Title: hsdM Type I restriction enzyme EcoKI methylase subunit in Escherichia coli

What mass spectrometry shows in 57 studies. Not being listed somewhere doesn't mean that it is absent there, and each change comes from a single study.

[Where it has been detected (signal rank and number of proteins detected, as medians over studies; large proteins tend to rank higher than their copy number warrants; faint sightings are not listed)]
  cultured cells (Escherichia coli with Escherichia virus T7) | rank 370 of 2700 (1 study)
  cultured cells | rank 590 of 1900 (46 studies, middle half 480 to 770)
  adhered cells | rank 470 of 1000 (1 study)
  cultured cells (Escherichia coli with Eggerthella lenta) | rank 540 of 1300 (1 study)
  biofilm | rank 1000 of 2100 (2 studies, 940 to 1100)

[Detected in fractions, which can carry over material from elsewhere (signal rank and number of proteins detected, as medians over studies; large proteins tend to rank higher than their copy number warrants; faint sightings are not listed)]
  cultured cells, insoluble fraction | rank 260 of 1100 (1 study)
  cultured cells, Tris/Triton X-100-soluble fraction | rank 230 of 820 (1 study)
  cultured cells, membrane vesicles, gradient fraction 10 | rank 280 of 1100 (1 study)
  cultured cells, membrane vesicles | rank 340 of 1500 (1 study)
  cultured cells, membrane vesicles, gradient fraction 8 | rank 410 of 2000 (1 study)
  cultured cells, membrane vesicles, gradient fraction 11 | rank 410 of 1900 (1 study)
  culture medium (Escherichia phage lambda with Escherichia coli) | rank 430 of 1500 (1 study)
  cultured cells, membrane vesicles, gradient fraction 7 | rank 500 of 2000 (1 study)
  cultured cells, membrane vesicles, gradient fraction 6 | rank 560 of 2000 (1 study)
  cultured cells, membranes | rank 570 of 2000 (1 study)

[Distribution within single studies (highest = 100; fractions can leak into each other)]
  fractions of cultured cells: membrane vesicles, gradient fraction 8 100, membrane vesicles 94, membrane vesicles, gradient fraction 11 89, membrane vesicles, gradient fraction 10 84, down to membrane vesicles, gradient fraction 3 56
  fractions of cultured cells: Tris/Triton X-100-soluble fraction 100, Tris-soluble fraction 35, Tris/SDS-soluble fraction 22

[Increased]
  Escherichia coli K-12 cells growing in LB; 90 min outgrowth vs stationary phase (0 min): 2.6-fold (n=2)
  Escherichia coli K-12 MG1655 cells grown in Gutnick minimal medium and nitrogen-starved for 24 h; hfq deletion vs wild type: 2.6-fold (n=3)
  Escherichia coli K-12 MG1655 cultures; 5x rnpA49 amplification vs rnpA49 parent, both at 40 C: 1.7-fold (n=2)

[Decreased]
  Escherichia coli MG1655 cells grown in LB; dnaKJ and lon deletion vs wild type: 1.7-fold (n=2)
  Escherichia coli K-12 cells; editing-deficient IleRS vs wild-type IleRS, both with clpB deletion and norvaline added: 1.6-fold (n=4)
  Escherichia coli K-12 cells; norvaline added vs no addition, editing-deficient IleRS with clpB deletion: 1.7-fold (n=4)
  Escherichia coli K-12 cells; norvaline added vs no addition, editing-deficient IleRS: 1.6-fold (n=4)
  Escherichia coli K-12 MG1655 cells grown in MOPS glucose minimal medium; fur deletion vs wild type, aerobic growth: 1.8-fold (n=3)
  Escherichia coli BW25113 cells grown anaerobically in LB with nitrate; mnmA deletion vs wild type: 1.6-fold (n=3)
  soluble fraction of E. coli delta metC cells grown in minimal medium to stationary phase; Resc4 expression vs natural metC expression: 1.6-fold (n=3)

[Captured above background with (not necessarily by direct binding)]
  photoaffinity probe streptavidin pull-downs from Escherichia coli K-12 lysate; phosphohistidine analog probe pull-down vs methyl control probe pull-down: 2.2-fold (n=3)
  pull-downs from Escherichia coli MG1655 lysate with immobilized DXPS-ABP 1 adducts; DXPS-ABP 1 adduct pull-down vs biotin control: 2.3-fold (n=3, technical repeats)

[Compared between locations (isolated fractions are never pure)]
  Escherichia coli K-12 MG1655 cells grown in LB to early stationary phase; Tris/Triton X-100-soluble fraction vs Tris-soluble fraction: 4.2-fold higher (n=3)